UQCRC2 (Cytochrome b-c1 complex subunit 2, mitochondrial), Homo sapiens (entries 1 to 248 of 1242)

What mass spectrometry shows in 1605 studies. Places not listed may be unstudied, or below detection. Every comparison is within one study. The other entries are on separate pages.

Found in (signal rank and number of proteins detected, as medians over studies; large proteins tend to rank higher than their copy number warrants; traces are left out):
• prostate tumor orthograft (Homo sapiens with Mus musculus)  no. 8 of 3000 (1 study)
• patient-derived tumoroids  no. 35 of 6600 (1 study)
• left atrium  no. 50 of 5300 (1 study)
• left ventricle myocardium  no. 37 of 2700 (3 studies, 37 to 130)
• OV231 cells  no. 67 of 7200 (1 study)
• iPSC-derived cardioids  no. 56 of 4600 (1 study)
• right ventricle myocardium  no. 46 of 2600 (1 study)
• myocardium  no. 48 of 2800 (1 study)
• soleus muscle  no. 66 of 4700 (2 studies, 40 to 93)
• heart left ventricle  no. 55 of 3100 (5 studies, 35 to 120)
• right atrial appendage  no. 63 of 3900 (1 study)
• right atrium  no. 86 of 5200 (2 studies, 42 to 130)
• interventricular septum  no. 93 of 5400 (1 study)
• jejunal enterocytes  no. 110 of 6200 (1 study)
• type 1 skeletal muscle fibers  no. 64 of 1900 (1 study)
• PEO1 cells  no. 120 of 6300 (1 study)
• left ventricle  no. 110 of 5000 (5 studies, 28 to 210)
• muscle-tendon tissue  no. 90 of 3000 (1 study)
• type 2 skeletal muscle fibers  no. 73 of 1900 (1 study)
• cerebellar cortex  no. 65 of 1500 (1 study)
• heart  no. 83 of 2400 (6 studies, 35 to 160)
• bile duct  no. 120 of 4600 (1 study)
• occipital artery  no. 120 of 4200 (1 study)
• BT12 cells  no. 91 of 2400 (1 study)
• kidney cortex  no. 130 of 4600 (2 studies, 92 to 170)
• skeletal muscle fibers  no. 90 of 2200 (7 studies, 54 to 200)
• left atrial appendage  no. 94 of 2200 (1 study)
• iPSC-derived dopaminergic neurons  no. 190 of 8800 (1 study)
• NUGC-4 cells  no. 100 of 2300 (1 study)
• kidney tubulointerstitium  no. 170 of 6800 (1 study)
• D283 Med cells  no. 210 of 9600 (1 study)
• temporal artery  no. 140 of 4200 (1 study)
• IMR-90 cells  no. 180 of 7500 (1 study)
• jejunal mucosa  no. 180 of 6400 (1 study)
• bone marrow plasma cells  no. 160 of 4900 (2 studies, 94 to 230)
• prefrontal cortex  no. 160 of 5000 (2 studies, 110 to 220)
• occipital cortex  no. 140 of 3800 (1 study)
• KM12L4a cells  no. 180 of 5600 (1 study)
• CA1 region of hippocampus  no. 170 of 5300 (1 study)
• cerebral cortex  no. 180 of 5500 (5 studies, 100 to 200)
• UPMM2 cells  no. 130 of 3000 (1 study)
• stem cell-derived cardiomyocyte aggregates  no. 150 of 4000 (1 study)
• entorhinal cortex  no. 170 of 4800 (1 study)
• glioblastoma tumor  no. 140 of 3100 (1 study)
• iPSC-derived cardiac cells  no. 210 of 6800 (1 study)
• DKFZ-BT66 cells  no. 200 of 5700 (1 study)
• acute myeloid leukemia cells  no. 170 of 4300 (1 study)
• cerebellum  no. 160 of 3700 (5 studies, 100 to 210)
• parietal cortex  no. 160 of 3700 (1 study)
• peripheral blood AML blasts  no. 200 of 5500 (1 study)
• pericytes  no. 220 of 6500 (1 study)
• SK-MEL-28 cells  no. 230 of 7000 (2 studies, 190 to 260)
• hippocampal graft (Homo sapiens with Mus musculus)  no. 240 of 7600 (1 study)
• MDA-MB-435 cells  no. 120 of 2000 (1 study)
• monocytes (Homo sapiens with Zika virus)  no. 150 of 2800 (1 study)
• sensorimotor cortex  no. 160 of 3200 (1 study)
• ML-2 cells  no. 210 of 5800 (1 study)
• Huh7 cells (Homo sapiens with MERS coronavirus)  no. 230 of 6900 (1 study)
• hippocampus  no. 180 of 4100 (4 studies, 140 to 250)
• peripheral blood leukocytes  no. 180 of 4100 (1 study)
• induced hepatocytes  no. 220 of 5900 (1 study)
• skeletal muscle  no. 130 of 2100 (17 studies, middle half 97 to 160)
• UPMM3 cells  no. 160 of 3200 (1 study)
• liver metastasis  no. 250 of 7000 (1 study)
• proximal tubular epithelial cells  no. 240 of 6400 (1 study)
• differentiated neural progenitor cells  no. 230 of 5900 (1 study)
• HBLAK cells  no. 150 of 2400 (1 study)
• perirhinal cortex  no. 210 of 4900 (1 study)
• 143B cells  no. 210 of 4500 (1 study)
• MKN45 cells  no. 160 of 2400 (1 study)
• valve interstitial cells  no. 280 of 7600 (1 study)
• MDA-MB-415 cells  no. 200 of 4000 (1 study)
• motor cortex  no. 180 of 3000 (1 study)
• OV81.2 cells  no. 270 of 7200 (1 study)
• N/TERT-1 keratinocytes  no. 260 of 6900 (1 study)
• skin tumor  no. 260 of 6500 (1 study)
• gastric cancer cell lines  no. 280 of 7500 (1 study)
• Merkel cell carcinoma xenograft tumor (Homo sapiens with Mus musculus)  no. 340 of 11000 (1 study)
• OCI-AML5 cells  no. 250 of 5900 (1 study)
• kidney  no. 170 of 2700 (10 studies, middle half 140 to 190)
• intestinal organoid monolayers (Homo sapiens with microbial community)  no. 260 of 6300 (1 study)
• HCC1937 cells  no. 210 of 4100 (1 study)
• AML blasts  no. 250 of 5800 (2 studies, 200 to 300)
• jejunal enteroids  no. 270 of 6700 (1 study)
• THP-1 cells (Homo sapiens with Semliki Forest virus)  no. 240 of 4900 (1 study)
• LS180 cells  no. 350 of 11000 (1 study)
• liver spheroids  no. 210 of 3700 (2 studies, 150 to 260)
• NCI-H660 cells  no. 330 of 9500 (1 study)
• adrenal gland  no. 270 of 6300 (3 studies, 240 to 720)
• colorectal cancer organoids  no. 230 of 4600 (4 studies, 190 to 590)
• middle temporal gyrus  no. 200 of 3200 (1 study)
• brown adipocytes  no. 190 of 3100 (1 study)
• PeTa cells  no. 210 of 3700 (1 study)
• NUGC cells  no. 170 of 2200 (1 study)
• VCaP cells  no. 280 of 6300 (2 studies, 230 to 330)
• intervertebral disc (Homo sapiens with Mycobacterium tuberculosis)  no. 130 of 1400 (1 study)
• mammary xenograft tumor (Homo sapiens with Mus musculus)  no. 320 of 8100 (1 study)
• paraganglioma  no. 210 of 3500 (1 study)
• brainstem  no. 230 of 4000 (1 study)
• LM3 cells  no. 260 of 5300 (1 study)
• retina  no. 230 of 4100 (2 studies, 210 to 250)
• PLB-985 cells  no. 280 of 5900 (1 study)
• OVCAR-3 cells  no. 310 of 7300 (3 studies, 86 to 750)
• microglia  no. 310 of 7200 (1 study)
• ileum  no. 220 of 3500 (1 study)
• SW1463 cells  no. 340 of 8600 (1 study)
• ME-1 cells  no. 280 of 5800 (1 study)
• iPSC-derived cardiomyocytes  no. 260 of 4600 (8 studies, middle half 180 to 790)
• UPMD2 cells  no. 220 of 3200 (1 study)
• Calu-3 cells  no. 330 of 7400 (2 studies, 140 to 520)
• bladder cancer cell lines  no. 270 of 4900 (1 study)
• pericytes (Homo sapiens with Human immunodeficiency virus 1 with Severe acute respiratory syndrome coronavirus 2)  no. 310 of 6500 (1 study)
• brain  no. 250 of 4300 (6 studies, 180 to 360)
• substantia nigra  no. 220 of 3200 (4 studies, 180 to 320)
• pericytes (Homo sapiens with Severe acute respiratory syndrome coronavirus 2)  no. 320 of 6500 (1 study)
• ascending colon  no. 190 of 2300 (1 study)
• EOL-1 cells  no. 300 of 5900 (1 study)
• A549 cells (Homo sapiens with Human adenovirus C serotype 5)  no. 300 of 5600 (1 study)
• prostate tumor xenograft  no. 150 of 1500 (1 study)
• amniotic fluid cells  no. 210 of 2700 (1 study)
• astrocytes (Homo sapiens with Severe acute respiratory syndrome coronavirus 2)  no. 300 of 5600 (1 study)
• hepatocytes  no. 240 of 3500 (7 studies, 180 to 460)
• astrocytes (Homo sapiens with Human immunodeficiency virus 1 with Severe acute respiratory syndrome coronavirus 2)  no. 300 of 5600 (1 study)
• brain parenchyma  no. 96 of 570 (1 study)
• iris  no. 210 of 2800 (1 study)
• H4 cells  no. 290 of 5100 (1 study)
• MUTZ-3 cells  no. 260 of 4200 (1 study)
• SD-1 cells  no. 310 of 5700 (1 study)
• hepatocyte spheroids  no. 230 of 3200 (3 studies, 210 to 430)
• SIG-M5 cells  no. 310 of 5800 (1 study)
• cardiac organoids  no. 300 of 5200 (2 studies, 240 to 350)
• OMM2.3 cells  no. 230 of 3300 (1 study)
• CD8+ T cell clones  no. 220 of 2800 (1 study)
• CD34+ hematopoietic stem/progenitor cells  no. 340 of 7000 (1 study)
• nasal epithelium ALI culture (Homo sapiens with Severe acute respiratory syndrome coronavirus 2)  no. 270 of 4300 (1 study)
• hepatocyte-like cells  no. 240 of 3300 (1 study)
• adipocytes  no. 250 of 3700 (2 studies, 230 to 270)
• Ewing sarcoma cells  no. 360 of 7300 (1 study)
• gingival epithelial cells  no. 140 of 1100 (1 study)
• RT-112 cells  no. 210 of 2600 (1 study)
• 92-1 cells  no. 230 of 2900 (1 study)
• midbrain organoids  no. 280 of 4400 (2 studies, 220 to 340)
• myospheres  no. 210 of 2500 (1 study)
• craniopharyngioma  no. 260 of 3600 (1 study)
• granulosa cells  no. 270 of 4000 (4 studies, 220 to 660)
• KG-1a cells  no. 330 of 6000 (1 study)
• colon  no. 280 of 4300 (9 studies, middle half 170 to 620)
• HepAD38 cells  no. 280 of 4400 (1 study)
• chronic lymphocytic leukemia cells  no. 270 of 3800 (3 studies, 190 to 350)
• KG-1 cells  no. 340 of 6000 (1 study)
• MNT-1 cells  no. 330 of 5800 (2 studies, 150 to 510)
• small intestine epithelium  no. 130 of 890 (1 study)
• iPSC-derived retinal pigment epithelium  no. 380 of 7600 (1 study)
• sperm  no. 220 of 2600 (9 studies, middle half 190 to 270)
• enteroids  no. 350 of 6300 (1 study)
• C-28/I2 cells  no. 270 of 3800 (1 study)
• PSN1 cells  no. 420 of 8900 (1 study)
• medulloblastoma  no. 390 of 7700 (2 studies, 300 to 480)
• nasal epithelium ALI culture  no. 290 of 4300 (1 study)
• RH36 cells  no. 290 of 4300 (1 study)
• KURAMOCHI cells  no. 320 of 5100 (1 study)
• peripheral blood leukemia cells  no. 340 of 5600 (3 studies, 210 to 370)
• retinal pigment epithelium  no. 380 of 7100 (1 study)
• olfactory bulb  no. 250 of 3000 (2 studies, 140 to 350)
• KM12SM cells  no. 370 of 6700 (1 study)
• U-87 MG cells  no. 330 of 5200 (4 studies, 310 to 480)
• H1944 cells  no. 240 of 2700 (1 study)
• iPSC-derived astrocytes  no. 380 of 6800 (4 studies, 160 to 730)
• amygdala  no. 190 of 1700 (1 study)
• Huh7 cells (Homo sapiens with SARS coronavirus)  no. 370 of 6500 (1 study)
• liver  no. 320 of 4700 (21 studies, middle half 260 to 500)
• low-grade serous ovarian carcinoma cell lines  no. 350 of 5500 (1 study)
• bone marrow leukemic blasts  no. 220 of 2200 (1 study)
• colon goblet cells  no. 380 of 6800 (1 study)
• mature monocyte-derived dendritic cells  no. 290 of 3800 (1 study)
• HCCLM3 cells  no. 360 of 5800 (1 study)
• glioblastoma stem cells  no. 250 of 2900 (2 studies, 170 to 340)
• ileal surface epithelium  no. 150 of 1100 (1 study)
• colon mucosa  no. 290 of 3700 (4 studies, 160 to 360)
• lung microvascular endothelial cells  no. 320 of 4600 (1 study)
• 293T cells (Homo sapiens with Severe acute respiratory syndrome coronavirus 2)  no. 410 of 7600 (1 study)
• adrenal medulla  no. 230 of 2400 (1 study)
• K029A cells  no. 390 of 6600 (1 study)
• BLM cells  no. 420 of 7700 (1 study)
• Calu-3 cells (Homo sapiens with Severe acute respiratory syndrome coronavirus 2)  no. 410 of 7400 (4 studies, 220 to 540)
• SF188 cells  no. 250 of 2800 (1 study)
• LGG275 astrocytoma cells  no. 350 of 5300 (1 study)
• WM239A cells  no. 400 of 7200 (1 study)
• cultured cancer cells  no. 440 of 8300 (1 study)
• A549-ACE2 cells (Homo sapiens with Severe acute respiratory syndrome coronavirus 2)  no. 360 of 5700 (3 studies, 330 to 420)
• rectal cancer  no. 300 of 4000 (1 study)
• HepG2 cells  no. 370 of 5800 (21 studies, middle half 320 to 550)
• A549-ACE2 cells  no. 360 of 5700 (3 studies, 280 to 410)
• HEL92.1.7 cells  no. 370 of 5800 (1 study)
• 451Lu cells  no. 300 of 4000 (1 study)
• vertebra bone marrow  no. 360 of 5400 (1 study)
• patient-derived glioblastoma cells  no. 310 of 4100 (1 study)
• temporal lobe  no. 300 of 3800 (1 study)
• memory T cells  no. 360 of 5500 (1 study)
• osteoblasts  no. 410 of 7100 (1 study)
• SK-N-SH cells  no. 280 of 3300 (1 study)
• T-REx-293 cells  no. 410 of 7100 (2 studies, 340 to 480)
• A549-ACE2 cells (Homo sapiens with Severe acute respiratory syndrome-related coronavirus)  no. 370 of 5700 (1 study)
• CHME3 cells  no. 300 of 3800 (1 study)
• dentate gyrus  no. 340 of 4900 (1 study)
• SKM-1 cells  no. 380 of 6000 (1 study)
• iPSC-derived neural cells  no. 450 of 8300 (1 study)
• TT cells  no. 450 of 8100 (1 study)
• KM12C cells  no. 410 of 6800 (1 study)
• HepaRG cells  no. 240 of 2200 (3 studies, 180 to 280)
• Kasumi-1 cells  no. 360 of 5200 (2 studies, 360 to 370)
• BxPC-3 cells  no. 290 of 3300 (3 studies, 280 to 680)
• oocytes  no. 220 of 1900 (1 study)
• MOLM-13 cells  no. 350 of 4800 (4 studies, 120 to 480)
• head and neck squamous cell carcinoma tumor  no. 490 of 9200 (1 study)
• adipose tissue mast cells  no. 280 of 3000 (1 study)
• mature monocyte-derived dendritic cells (Homo sapiens with human herpesvirus 1)  no. 310 of 3800 (1 study)
• naive T cells  no. 380 of 5400 (1 study)
• ovarian tumor  no. 440 of 7300 (3 studies, 380 to 770)
• 1411H cells  no. 230 of 2100 (1 study)
• placenta barrier model  no. 430 of 7000 (1 study)
• HUVEC-CS cells  no. 400 of 5900 (1 study)
• 293T cells  no. 380 of 5400 (2 studies, 360 to 400)
• skin mast cells  no. 280 of 2900 (1 study)
• OE19 cells  no. 300 of 3200 (1 study)
• proximal colon  no. 200 of 1600 (1 study)
• iPSC-derived microglia  no. 360 of 4800 (4 studies, 240 to 470)
• leukemic stem/progenitor cells  no. 460 of 7800 (1 study)
• CuFi-5 cells  no. 320 of 3700 (1 study)
• transplanted colon organoids  no. 360 of 4700 (1 study)
• ovarian carcinoma  no. 350 of 4400 (1 study)
• WaGa cells (Homo sapiens with Merkel cell polyomavirus)  no. 340 of 4200 (1 study)
• CHLA-266 cells  no. 280 of 2700 (1 study)
• NB1 cells  no. 480 of 8300 (2 studies, 410 to 550)
• 22Rv1 cells  no. 370 of 5100 (9 studies, middle half 210 to 620)
• HMy2.C1R cells  no. 460 of 7700 (1 study)
• neurons  no. 400 of 5800 (1 study)
• iPSC-derived neurons  no. 430 of 6800 (6 studies, 300 to 750)
• A549 cells (Homo sapiens with Influenza A virus)  no. 440 of 7100 (4 studies, 410 to 640)
• terminal ileum  no. 210 of 1500 (1 study)
• MV4-11 cells  no. 420 of 6300 (6 studies, 160 to 570)
• fibroblasts (Homo sapiens with Human betaherpesvirus 5)  no. 440 of 6900 (1 study)
• LS1034 cells  no. 480 of 7900 (1 study)
• giant cell tumor of bone cells  no. 450 of 7000 (1 study)
• lung adenocarcinoma cells  no. 460 of 7100 (2 studies, 330 to 580)
• Ewing sarcoma xenograft tumors (Homo sapiens with Mus musculus)  no. 400 of 5600 (1 study)
• macrophages  no. 330 of 3600 (2 studies, 200 to 450)
• cultured adipocytes  no. 420 of 6000 (1 study)